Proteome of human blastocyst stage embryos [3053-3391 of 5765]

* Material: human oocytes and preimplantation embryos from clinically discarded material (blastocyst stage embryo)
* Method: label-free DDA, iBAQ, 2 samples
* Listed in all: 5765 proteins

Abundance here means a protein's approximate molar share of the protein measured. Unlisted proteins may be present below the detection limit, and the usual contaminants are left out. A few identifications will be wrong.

3053. CDK5 regulatory subunit-associated protein 2 (CDK5RAP2) [7.1 ppm]
3054. tRNA-specific adenosine deaminase 2 (ADAT2) [7.1 ppm, found in 1 of 2]
3055. RNA-binding protein MEX3B (MEX3B) [7.1 ppm]
3056. Plasmolipin (PLLP) [7.1 ppm, found in 1 of 2]
3057. RNA polymerase-associated protein CTR9 homolog (CTR9) [7.1 ppm]
3058. Mediator of RNA polymerase II transcription subunit 22 (MED22) [7.1 ppm, found in 1 of 2]
3059. RNA-binding protein with multiple splicing (RBPMS) [7.1 ppm]
3060. La-related protein 4 (LARP4) [7.1 ppm]
3061. Autophagy-related protein 2 homolog A (ATG2A) [7.1 ppm]
3062. Sorbin and SH3 domain-containing protein 1 (SORBS1) [7.1 ppm]
3063. Protein FAM234B (FAM234B) [7 ppm]
3064. Nesprin-2 (SYNE2) [7 ppm]
3065. SAFB-like transcription modulator (SLTM) [7 ppm]
3066. Cdc42 effector protein 5 (CDC42EP5) [7 ppm, found in 1 of 2]
3067. Small ribosomal subunit protein mS26 (MRPS26) [7 ppm, found in 1 of 2]
3068. 1-phosphatidylinositol 4,5-bisphosphate phosphodiesterase gamma-2 (PLCG2) [7 ppm]
3069. Hydroxyacylglutathione hydrolase, mitochondrial (HAGH) [7 ppm, found in 1 of 2]
3070. NF-kappa-B essential modulator (IKBKG) [7 ppm, found in 1 of 2]
3071. Glucose 1,6-bisphosphate synthase (PGM2L1) [7 ppm]
3072. Scavenger receptor class B member 1 (SCARB1) [7 ppm]
3073. GPI-anchor transamidase component PIGS (PIGS) [7 ppm]
3074. Lysosomal thioesterase PPT2 (PPT2) [7 ppm]
3075. Zinc finger SWIM domain-containing protein 3 (ZSWIM3) [7 ppm]
3076. Acireductone dioxygenase (ADI1) [7 ppm]
3077. Poly(rC)-binding protein 3 (PCBP3) [7 ppm, found in 1 of 2]
3078. NGFI-A-binding protein 2 (NAB2) [7 ppm, found in 1 of 2]
3079. Pre-mRNA-processing factor 39 (PRPF39) [7 ppm, found in 1 of 2]
3080. Protein FAM136A (FAM136A) [7 ppm, found in 1 of 2]
3081. COMM domain-containing protein 10 (COMMD10) [7 ppm]
3082. Switch-associated protein 70 (SWAP70) [7 ppm]
3083. Protein UXT (UXT) [7 ppm, found in 1 of 2]
3084. Iron-sulfur clusters transporter ABCB7, mitochondrial (ABCB7) [7 ppm]
3085. Gamma-soluble NSF attachment protein (NAPG) [6.9 ppm]
3086. Acidic fibroblast growth factor intracellular-binding protein (FIBP) [6.9 ppm, found in 1 of 2]
3087. Kinesin-like protein KIF18A (KIF18A) [6.9 ppm]
3088. Lysosomal Pro-X carboxypeptidase (PRCP) [6.9 ppm, found in 1 of 2]
3089. Protein farnesyltransferase subunit beta (FNTB) [6.9 ppm]
3090. Protein HGH1 homolog (HGH1) [6.9 ppm]
3091. tRNA (guanine(27)-N(2))-dimethyltransferase (TRMT1L) [6.9 ppm, found in 1 of 2]
3092. Wings apart-like protein homolog (WAPL) [6.9 ppm]
3093. Probable D-lactate dehydrogenase, mitochondrial (LDHD) [6.9 ppm]
3094. Septin-2 (SEPTIN2) [6.9 ppm]
3095. Actin nucleation-promoting factor WASL (WASL) [6.9 ppm]
3096. Ubiquinone biosynthesis protein COQ9, mitochondrial (COQ9) [6.9 ppm]
3097. Protein Hook homolog 3 (HOOK3) [6.9 ppm]
3098. Ubiquitin carboxyl-terminal hydrolase 24 (USP24) [6.9 ppm]
3099. Large ribosomal subunit protein uL15m (MRPL15) [6.9 ppm]
3100. Protein DDI1 homolog 2 (DDI2) [6.9 ppm]
3101. 1-phosphatidylinositol 3-phosphate 5-kinase (PIKFYVE) [6.9 ppm]
3102. Probable ATP-dependent RNA helicase DDX27 (DDX27) [6.9 ppm]
3103. DnaJ homolog subfamily B member 12 (DNAJB12) [6.9 ppm]
3104. G2/mitotic-specific cyclin-B1 (CCNB1) [6.8 ppm, found in 1 of 2]
3105. ATP-binding cassette sub-family C member 5 (ABCC5) [6.8 ppm]
3106. WD repeat-containing protein 19 (WDR19) [6.8 ppm]
3107. Nucleolar GTP-binding protein 2 (GNL2) [6.8 ppm]
3108. Growth factor receptor-bound protein 10 (GRB10) [6.8 ppm, found in 1 of 2]
3109. Integrator complex subunit 6 (INTS6) [6.8 ppm]
3110. FH1/FH2 domain-containing protein 1 (FHOD1) [6.8 ppm]
3111. SH3 domain-binding protein 1 (SH3BP1) [6.8 ppm, found in 1 of 2]
3112. Protein MAK16 homolog (MAK16) [6.8 ppm]
3113. HBS1-like protein (HBS1L) [6.8 ppm]
3114. Peptidylprolyl isomerase domain and WD repeat-containing protein 1 (PPWD1) [6.7 ppm]
3115. Thymidine kinase, cytosolic (TK1) [6.7 ppm]
3116. Guanine nucleotide exchange factor subunit RIC1 (RIC1) [6.7 ppm]
3117. Vacuolar protein sorting-associated protein 52 homolog (VPS52) [6.7 ppm]
3118. Pogo transposable element with ZNF domain (POGZ) [6.7 ppm]
3119. Spliceosome-associated protein CWC27 homolog (CWC27) [6.7 ppm]
3120. Chromodomain Y-like protein (CDYL) [6.7 ppm, found in 1 of 2]
3121. DnaJ homolog subfamily C member 2 (DNAJC2) [6.7 ppm]
3122. Suppressor APC domain-containing protein 2 (SAPCD2) [6.7 ppm]
3123. Ras and Rab interactor-like protein (RINL) [6.7 ppm]
3124. Importin-4 (IPO4) [6.7 ppm]
3125. Exportin-4 (XPO4) [6.7 ppm]
3126. Branched-chain alpha-ketoacid dehydrogenase kinase (BCKDK) [6.7 ppm]
3127. KH homology domain-containing protein 4 (KHDC4) [6.7 ppm]
3128. Ly-6/neurotoxin-like protein 1 (LYNX1) [6.7 ppm, found in 1 of 2]
3129. DnaJ homolog subfamily C member 5 (DNAJC5) [6.6 ppm, found in 1 of 2]
3130. Transcription factor E2F4 (E2F4) [6.6 ppm]
3131. Synaptophysin-like protein 1 (SYPL1) [6.6 ppm]
3132. Ribulose-phosphate 3-epimerase (RPE/RPEL1) [6.6 ppm, found in 1 of 2]
3133. TOM1-like protein 1 (TOM1L1) [6.6 ppm]
3134. Quinone oxidoreductase-like protein 1 (CRYZL1) [6.6 ppm]
3135. Protocadherin-7 (PCDH7) [6.6 ppm]
3136. Pyrroline-5-carboxylate reductase 3 (PYCR3) [6.6 ppm]
3137. Leucine-rich repeat-containing protein 1 (LRRC1) [6.6 ppm]
3138. Iron-sulfur cluster assembly factor IBA57, mitochondrial (IBA57) [6.6 ppm, found in 1 of 2]
3139. ATP-dependent RNA helicase DDX55 (DDX55) [6.6 ppm]
3140. EGF-like repeat and discoidin I-like domain-containing protein 3 (EDIL3) [6.5 ppm]
3141. E3 ubiquitin-protein ligase UBR1 (UBR1) [6.5 ppm]
3142. Nitric oxide synthase-interacting protein (NOSIP) [6.5 ppm]
3143. Alpha-ketoglutarate dehydrogenase component 4 (KGD4) [6.5 ppm, found in 1 of 2]
3144. Myc-associated zinc finger protein (MAZ) [6.5 ppm, found in 1 of 2]
3145. Bifunctional arginine demethylase and lysyl-hydroxylase JMJD6 (JMJD6) [6.5 ppm]
3146. Guanine nucleotide-binding protein-like 3 (GNL3) [6.5 ppm]
3147. Radixin (RDX) [6.5 ppm]
3148. Growth factor receptor-bound protein 7 (GRB7) [6.5 ppm, found in 1 of 2]
3149. WD repeat-containing protein 3 (WDR3) [6.5 ppm]
3150. Ras-related protein Rab-40C (RAB40C) [6.5 ppm]
3151. Mitogen-activated protein kinase 3 (MAPK3) [6.5 ppm]
3152. Ribose-5-phosphate isomerase (RPIA) [6.5 ppm]
3153. Mediator of RNA polymerase II transcription subunit 10 (MED10) [6.5 ppm]
3154. Protein strawberry notch homolog 1 (SBNO1) [6.5 ppm]
3155. Unconventional myosin-Va (MYO5A) [6.4 ppm]
3156. Microfibrillar-associated protein 1 (MFAP1) [6.4 ppm]
3157. Serine/threonine-protein phosphatase 2A regulatory subunit B'' subunit gamma (PPP2R3C) [6.4 ppm, found in 1 of 2]
3158. Serine/arginine-rich splicing factor 7 (SRSF7) [6.4 ppm, found in 1 of 2]
3159. HEAT repeat-containing protein 1 (HEATR1) [6.4 ppm]
3160. SWI/SNF-related matrix-associated actin-dependent regulator of chromatin subfamily D member 2 (SMARCD2) [6.4 ppm]
3161. Glycogen [starch] synthase, muscle (GYS1) [6.4 ppm]
3162. Septin-8 (SEPTIN8) [6.4 ppm]
3163. BTB/POZ domain-containing protein KCTD15 (KCTD15) [6.4 ppm]
3164. Serine protease 23 (PRSS23) [6.4 ppm]
3165. Iron-sulfur cluster co-chaperone protein HscB (HSCB) [6.4 ppm, found in 1 of 2]
3166. DDB1- and CUL4-associated factor 8 (DCAF8) [6.4 ppm, found in 1 of 2]
3167. Small ribosomal subunit protein mS35 (MRPS35) [6.4 ppm]
3168. TELO2-interacting protein 2 (TTI2) [6.4 ppm]
3169. Large ribosomal subunit protein mL45 (MRPL45) [6.4 ppm]
3170. Putative hydroxypyruvate isomerase (HYI) [6.4 ppm]
3171. Erythroid differentiation-related factor 1 (EDRF1) [6.4 ppm]
3172. Zinc finger protein 141 (ZNF141) [6.4 ppm]
3173. WD repeat-containing protein 54 (WDR54) [6.4 ppm]
3174. Calcium-dependent secretion activator 2 (CADPS2) [6.4 ppm]
3175. Protein enabled homolog (ENAH) [6.4 ppm]
3176. DAZ-associated protein 1 (DAZAP1) [6.4 ppm, found in 1 of 2]
3177. Lipid scramblase CLPTM1L (CLPTM1L) [6.4 ppm]
3178. AMP deaminase 2 (AMPD2) [6.4 ppm]
3179. TGF-beta receptor type-1 (TGFBR1) [6.4 ppm]
3180. General transcription factor 3C polypeptide 4 (GTF3C4) [6.4 ppm]
3181. Exosome complex component RRP46 (EXOSC5) [6.4 ppm, found in 1 of 2]
3182. RNA-binding protein 5 (RBM5) [6.4 ppm]
3183. Programmed cell death protein 2-like (PDCD2L) [6.4 ppm]
3184. Nuclear factor related to kappa-B-binding protein (NFRKB) [6.4 ppm]
3185. Nuclear receptor-binding protein (NRBP1) [6.3 ppm]
3186. tRNA-specific adenosine deaminase 1 (ADAT1) [6.3 ppm]
3187. Cytoskeleton-associated protein 4 (CKAP4) [6.3 ppm]
3188. Haloacid dehalogenase-like hydrolase domain-containing protein 3 (HDHD3) [6.3 ppm, found in 1 of 2]
3189. Biogenesis of lysosome-related organelles complex 1 subunit 2 (BLOC1S2) [6.3 ppm, found in 1 of 2]
3190. Pseudouridine-5'-phosphatase (PUDP) [6.3 ppm, found in 1 of 2]
3191. Sentrin-specific protease 3 (SENP3) [6.3 ppm]
3192. Transcriptional regulator QRICH1 (QRICH1) [6.3 ppm]
3193. Tubulin alpha-8 chain (TUBA8) [6.3 ppm]
3194. Proteasome activator complex subunit 1 (PSME1) [6.3 ppm]
3195. TPR and ankyrin repeat-containing protein 1 (TRANK1) [6.3 ppm]
3196. Long-chain fatty acid transport protein 4 (SLC27A4) [6.3 ppm]
3197. Histone deacetylase 2 (HDAC2) [6.3 ppm, found in 1 of 2]
3198. Meckelin (TMEM67) [6.3 ppm]
3199. U3 small nucleolar RNA-associated protein 18 homolog (UTP18) [6.3 ppm]
3200. von Hippel-Lindau disease tumor suppressor (VHL) [6.3 ppm, found in 1 of 2]
3201. Peptidyl-prolyl cis-trans isomerase FKBP11 (FKBP11) [6.3 ppm]
3202. Mitotic deacetylase-associated SANT domain protein (MIDEAS) [6.3 ppm]
3203. Bifunctional peptidase and (3S)-lysyl hydroxylase JMJD7 (JMJD7) [6.3 ppm, found in 1 of 2]
3204. SH3 domain-containing kinase-binding protein 1 (SH3KBP1) [6.3 ppm]
3205. DNA methyltransferase 1-associated protein 1 (DMAP1) [6.2 ppm, found in 1 of 2]
3206. Protein MIS12 homolog (MIS12) [6.2 ppm, found in 1 of 2]
3207. RUN and FYVE domain-containing protein 2 (RUFY2) [6.2 ppm]
3208. Small ribosomal subunit protein bS16m (MRPS16) [6.2 ppm, found in 1 of 2]
3209. Ceramide transfer protein (CERT1) [6.2 ppm]
3210. Pre-rRNA-processing protein TSR1 homolog (TSR1) [6.2 ppm]
3211. GDP-D-glucose phosphorylase 1 (GDPGP1) [6.2 ppm]
3212. Hypoxia-inducible factor 1-alpha inhibitor (HIF1AN) [6.2 ppm]
3213. PR domain zinc finger protein 2 (PRDM2) [6.2 ppm]
3214. Aldehyde dehydrogenase family 3 member A2 (ALDH3A2) [6.2 ppm]
3215. Protein KTI12 homolog (KTI12) [6.2 ppm]
3216. Ubiquitin carboxyl-terminal hydrolase 15 (USP15) [6.2 ppm]
3217. Chronophin (PDXP) [6.2 ppm]
3218. 3-oxoacyl-[acyl-carrier-protein] synthase, mitochondrial (OXSM) [6.2 ppm]
3219. Rho guanine nucleotide exchange factor 7 (ARHGEF7) [6.2 ppm]
3220. EH domain-containing protein 2 (EHD2) [6.2 ppm, found in 1 of 2]
3221. Desmocollin-2 (DSC2) [6.2 ppm]
3222. Derlin-1 (DERL1) [6.1 ppm]
3223. Rap1 GTPase-GDP dissociation stimulator 1 (RAP1GDS1) [6.1 ppm]
3224. tRNA (cytosine(34)-C(5))-methyltransferase, mitochondrial (NSUN3) [6.1 ppm, found in 1 of 2]
3225. Folylpolyglutamate synthase, mitochondrial (FPGS) [6.1 ppm, found in 1 of 2]
3226. Peptidyl-prolyl cis-trans isomerase NIMA-interacting 4 (PIN4) [6.1 ppm]
3227. m7GpppX diphosphatase (DCPS) [6.1 ppm]
3228. Lysyl oxidase homolog 2 (LOXL2) [6.1 ppm]
3229. Lysine-specific demethylase 2A (KDM2A) [6.1 ppm]
3230. Protein FAM114A2 (FAM114A2) [6.1 ppm]
3231. Induced myeloid leukemia cell differentiation protein Mcl-1 (MCL1) [6.1 ppm]
3232. Integrator complex subunit 7 (INTS7) [6.1 ppm]
3233. Small ribosomal subunit protein mS39 (PTCD3) [6.1 ppm]
3234. GPI alpha-1,4-mannosyltransferase I, stabilizing subunit (PIGX) [6.1 ppm, found in 1 of 2]
3235. Procollagen-lysine,2-oxoglutarate 5-dioxygenase 2 (PLOD2) [6.1 ppm]
3236. Large ribosomal subunit protein mL51 (MRPL51) [6.1 ppm, found in 1 of 2]
3237. Acetyl-CoA carboxylase 1 (ACACA) [6 ppm]
3238. Segment polarity protein dishevelled homolog DVL-1 (DVL1/DVL1P1) [6 ppm]
3239. TOX high mobility group box family member 4 (TOX4) [6 ppm, found in 1 of 2]
3240. Leucine--tRNA ligase, mitochondrial (LARS2) [6 ppm]
3241. Protein KHNYN (KHNYN) [6 ppm]
3242. Ubiquitin-protein ligase E3C (UBE3C) [6 ppm]
3243. Rabenosyn-5 (RBSN) [6 ppm]
3244. Phospholipid-transporting ATPase ABCA1 (ABCA1) [6 ppm]
3245. Oxidoreductase NAD-binding domain-containing protein 1 (OXNAD1) [6 ppm, found in 1 of 2]
3246. Rotatin (RTTN) [6 ppm]
3247. Glucose-fructose oxidoreductase domain-containing protein 1 (GFOD1) [6 ppm, found in 1 of 2]
3248. Xaa-Pro aminopeptidase 1 (XPNPEP1) [6 ppm]
3249. Protein SON (SON) [6 ppm]
3250. Protein regulator of cytokinesis 1 (PRC1) [6 ppm]
3251. ER membrane protein complex subunit 4 (EMC4) [6 ppm]
3252. Protein ELYS (AHCTF1) [6 ppm]
3253. Translation factor GUF1, mitochondrial (GUF1) [6 ppm]
3254. Retinol-binding protein 1 (RBP1) [6 ppm, found in 1 of 2]
3255. Kelch-like ECH-associated protein 1 (KEAP1) [6 ppm]
3256. Proliferation marker protein Ki-67 (MKI67) [6 ppm]
3257. Protein Jade-3 (JADE3) [6 ppm]
3258. 1-phosphatidylinositol 4,5-bisphosphate phosphodiesterase beta-3 (PLCB3) [5.9 ppm]
3259. Anoctamin-6 (ANO6) [5.9 ppm, found in 1 of 2]
3260. Zinc finger protein 652 (ZNF652) [5.9 ppm, found in 1 of 2]
3261. Protein Shroom3 (SHROOM3) [5.9 ppm]
3262. Threonylcarbamoyl-AMP synthase (YRDC) [5.9 ppm]
3263. Heat shock 70 kDa protein 12A (HSPA12A) [5.9 ppm]
3264. Thioredoxin-related transmembrane protein 2 (TMX2) [5.9 ppm]
3265. E3 ubiquitin-protein ligase UBR4 (UBR4) [5.9 ppm]
3266. Spliceosome-associated protein CWC15 homolog (CWC15) [5.9 ppm, found in 1 of 2]
3267. Sorting nexin-8 (SNX8) [5.9 ppm, found in 1 of 2]
3268. Proline-rich protein 12 (PRR12) [5.9 ppm]
3269. TANK-binding kinase 1-binding protein 1 (TBKBP1) [5.9 ppm]
3270. Receptor-type tyrosine-protein phosphatase gamma (PTPRG) [5.9 ppm]
3271. THO complex subunit 2 (THOC2) [5.9 ppm]
3272. Transcriptional coactivator YAP1 (YAP1) [5.9 ppm]
3273. Transmembrane emp24 domain-containing protein 2 (TMED2) [5.9 ppm]
3274. Plakophilin-4 (PKP4) [5.9 ppm]
3275. Serine/threonine-protein kinase 36 (STK36) [5.9 ppm]
3276. Ras-related protein Rab-4A (RAB4A) [5.9 ppm]
3277. Glycogen synthase kinase-3 beta (GSK3B) [5.9 ppm]
3278. Nuclear pore complex protein Nup155 (NUP155) [5.9 ppm]
3279. Ankyrin repeat and BTB/POZ domain-containing protein 2 (ABTB2) [5.9 ppm, found in 1 of 2]
3280. SWI/SNF-related matrix-associated actin-dependent regulator of chromatin subfamily E member 1-related (HMG20B) [5.9 ppm]
3281. Unconventional myosin-X (MYO10) [5.8 ppm]
3282. DNA-directed RNA polymerase II subunit RPB3 (POLR2C) [5.8 ppm]
3283. Pterin-4-alpha-carbinolamine dehydratase (PCBD1) [5.8 ppm, found in 1 of 2]
3284. Cytoplasmic protein NCK2 (NCK2) [5.8 ppm, found in 1 of 2]
3285. DnaJ homolog subfamily C member 8 (DNAJC8) [5.8 ppm]
3286. Kinesin light chain 4 (KLC4) [5.8 ppm]
3287. Alpha-1,3/1,6-mannosyltransferase ALG2 (ALG2) [5.8 ppm, found in 1 of 2]
3288. Tumor susceptibility gene 101 protein (TSG101) [5.8 ppm]
3289. REST corepressor 2 (RCOR2) [5.8 ppm]
3290. Talin-2 (TLN2) [5.8 ppm]
3291. Kinesin-like protein KIF1A (KIF1A) [5.8 ppm]
3292. ATP-binding cassette sub-family B member 6 (ABCB6) [5.8 ppm]
3293. 40-kDa huntingtin-associated protein (F8A1) [5.8 ppm, found in 1 of 2]
3294. CAAX prenyl protease 2 (RCE1) [5.8 ppm]
3295. Protein FAM177A1 (FAM177A1) [5.8 ppm, found in 1 of 2]
3296. Histone acetyltransferase KAT6A (KAT6A) [5.8 ppm]
3297. LisH domain-containing protein ARMC9 (ARMC9) [5.8 ppm]
3298. RNA helicase aquarius (AQR) [5.8 ppm]
3299. Dynein regulatory complex protein 11 (IQCA1) [5.8 ppm]
3300. Striatin-3 (STRN3) [5.8 ppm]
3301. Dual serine/threonine and tyrosine protein kinase (DSTYK) [5.8 ppm]
3302. Tubby-related protein 3 (TULP3) [5.8 ppm]
3303. Aminopeptidase B (RNPEP) [5.8 ppm]
3304. Procollagen-lysine,2-oxoglutarate 5-dioxygenase 1 (PLOD1) [5.8 ppm]
3305. Lysine-specific demethylase 3A (KDM3A) [5.8 ppm, found in 1 of 2]
3306. Centrosomal protein 43 (CEP43) [5.8 ppm, found in 1 of 2]
3307. Ubiquilin-4 (UBQLN4) [5.7 ppm, found in 1 of 2]
3308. Long-chain fatty acid transport protein 6 (SLC27A6) [5.7 ppm]
3309. RNA-binding protein 7 (RBM7) [5.7 ppm]
3310. Molybdopterin synthase catalytic subunit (MOCS2) [5.7 ppm]
3311. Heme-binding protein 1 (HEBP1) [5.7 ppm, found in 1 of 2]
3312. WD repeat-containing protein 55 (WDR55) [5.7 ppm]
3313. Neuralized-like protein 4 (NEURL4) [5.7 ppm, found in 1 of 2]
3314. Fibronectin (FN1) [5.7 ppm]
3315. Acyl-CoA dehydrogenase family member 10 (ACAD10) [5.7 ppm, found in 1 of 2]
3316. BTB/POZ domain-containing protein 1 (BTBD1) [5.7 ppm, found in 1 of 2]
3317. Protein transport protein Sec24C (SEC24C) [5.7 ppm]
3318. Myosin phosphatase Rho-interacting protein (MPRIP) [5.7 ppm]
3319. Translational activator of cytochrome c oxidase 1 (TACO1) [5.7 ppm]
3320. Dual specificity mitogen-activated protein kinase kinase 7 (MAP2K7) [5.7 ppm]
3321. CCR4-NOT transcription complex subunit 1 (CNOT1) [5.7 ppm]
3322. SH3 domain-binding glutamic acid-rich-like protein 3 (SH3BGRL3) [5.7 ppm, found in 1 of 2]
3323. Zinc finger protein 143 (ZNF143) [5.7 ppm]
3324. Regulator of telomere elongation helicase 1 (RTEL1) [5.7 ppm, found in 1 of 2]
3325. Symplekin (SYMPK) [5.7 ppm]
3326. Nucleoporin NDC1 (NDC1) [5.7 ppm]
3327. Rhotekin-2 (RTKN2) [5.7 ppm]
3328. SRSF protein kinase 1 (SRPK1) [5.7 ppm]
3329. Arf-GAP with SH3 domain, ANK repeat and PH domain-containing protein 1 (ASAP1) [5.7 ppm]
3330. Autophagy protein 5 (ATG5) [5.7 ppm, found in 1 of 2]
3331. Protein flightless-1 homolog (FLII) [5.7 ppm]
3332. BTB/POZ domain-containing protein 3 (BTBD3) [5.7 ppm, found in 1 of 2]
3333. POZ-, AT hook-, and zinc finger-containing protein 1 (PATZ1) [5.7 ppm]
3334. Vacuolar protein sorting-associated protein 16 homolog (VPS16) [5.7 ppm]
3335. Peptidyl-tRNA hydrolase (PTRH1) [5.7 ppm]
3336. Protein phosphatase inhibitor 2 (PPP1R2/PPP1R2B) [5.6 ppm, found in 1 of 2]
3337. GPI-anchor transamidase component GPAA1 (GPAA1) [5.6 ppm]
3338. Inversin (INVS) [5.6 ppm, found in 1 of 2]
3339. E3 ubiquitin-protein ligase UHRF2 (UHRF2) [5.6 ppm]
3340. Uracil phosphoribosyltransferase homolog (UPRT) [5.6 ppm]
3341. Cytoplasmic dynein 1 light intermediate chain 2 (DYNC1LI2) [5.6 ppm]
3342. Chaperone Ric-8A (RIC8A) [5.6 ppm]
3343. Bromodomain-containing protein 2 (BRD2) [5.6 ppm]
3344. Ankyrin repeat domain-containing protein 45 (ANKRD45) [5.6 ppm]
3345. Sodium channel and clathrin linker 1 (SCLT1) [5.6 ppm]
3346. Nck-associated protein 5-like (NCKAP5L) [5.6 ppm, found in 1 of 2]
3347. Cytoplasmic 60S subunit biogenesis factor ZNF622 (ZNF622) [5.6 ppm]
3348. NADH dehydrogenase [ubiquinone] 1 beta subcomplex subunit 1 (NDUFB1) [5.6 ppm, found in 1 of 2]
3349. Asparaginyl-tRNA synthetase (NARS2) [5.6 ppm]
3350. Terminal nucleotidyltransferase 5B (TENT5B) [5.6 ppm]
3351. Ral guanine nucleotide dissociation stimulator-like 2 (RGL2) [5.6 ppm]
3352. ORC ubiquitin ligase 1 (OBI1) [5.6 ppm]
3353. Octanoyl-[acyl-carrier-protein]:protein N-octanoyltransferase LIPT2, mitochondrial (LIPT2) [5.6 ppm, found in 1 of 2]
3354. Torsin-4A (TOR4A) [5.5 ppm]
3355. Protein NipSnap homolog 2 (NIPSNAP2) [5.5 ppm, found in 1 of 2]
3356. Phosphatidylinositol-binding clathrin assembly protein (PICALM) [5.5 ppm]
3357. WW domain-binding protein 11 (WBP11) [5.5 ppm, found in 1 of 2]
3358. Fidgetin-like protein 1 (FIGNL1) [5.5 ppm]
3359. Nestin (NES) [5.5 ppm]
3360. E3 ubiquitin-protein ligase TRAF7 (TRAF7) [5.5 ppm]
3361. Phosphatidylinositol 4-phosphate 3-kinase C2 domain-containing subunit beta (PIK3C2B) [5.5 ppm]
3362. Heme oxygenase 2 (HMOX2) [5.5 ppm]
3363. Semaphorin-4A (SEMA4A) [5.5 ppm]
3364. Gamma-tubulin complex component 3 (TUBGCP3) [5.5 ppm]
3365. Large ribosomal subunit protein mL44 (MRPL44) [5.5 ppm, found in 1 of 2]
3366. Bifunctional coenzyme A synthase (COASY) [5.5 ppm]
3367. NADH dehydrogenase [ubiquinone] 1 alpha subcomplex subunit 7 (NDUFA7) [5.5 ppm, found in 1 of 2]
3368. Sorting nexin-17 (SNX17) [5.5 ppm]
3369. Chromogranin-A (CHGA) [5.5 ppm, found in 1 of 2]
3370. Phosphatidylinositol 5-phosphate 4-kinase type-2 beta (PIP4K2B) [5.5 ppm]
3371. Mpv17-like protein 2 (MPV17L2) [5.5 ppm, found in 1 of 2]
3372. Uroporphyrinogen decarboxylase (UROD) [5.5 ppm, found in 1 of 2]
3373. Large ribosomal subunit protein bL35m (MRPL35) [5.5 ppm, found in 1 of 2]
3374. Cytochrome P450 20A1 (CYP20A1) [5.5 ppm]
3375. Nuclear pore complex protein Nup160 (NUP160) [5.4 ppm]
3376. SURP and G-patch domain-containing protein 2 (SUGP2) [5.4 ppm]
3377. Alpha-parvin (PARVA) [5.4 ppm]
3378. Sialin (SLC17A5) [5.4 ppm]
3379. AKT-interacting protein (AKTIP) [5.4 ppm, found in 1 of 2]
3380. DNA-directed RNA polymerase III subunit RPC3 (POLR3C) [5.4 ppm]
3381. Dedicator of cytokinesis protein 4 (DOCK4) [5.4 ppm]
3382. Ankyrin repeat and SOCS box protein 3 (ASB3) [5.4 ppm, found in 1 of 2]
3383. N-alpha-acetyltransferase 15, NatA auxiliary subunit (NAA15) [5.4 ppm]
3384. Serine/threonine-protein kinase MARK2 (MARK2) [5.4 ppm]
3385. SUMO-activating enzyme subunit 1 (SAE1) [5.4 ppm]
3386. Elongator complex protein 3 (ELP3) [5.4 ppm]
3387. Glutathione S-transferase Mu 2 (GSTM2) [5.3 ppm, found in 1 of 2]
3388. Nitric oxide synthase 1 (NOS1) [5.3 ppm]
3389. GATOR1 complex protein DEPDC5 (DEPDC5) [5.3 ppm]
3390. Mothers against decapentaplegic homolog 4 (SMAD4) [5.3 ppm, found in 1 of 2]
3391. Endophilin-A1 (SH3GL2) [5.3 ppm]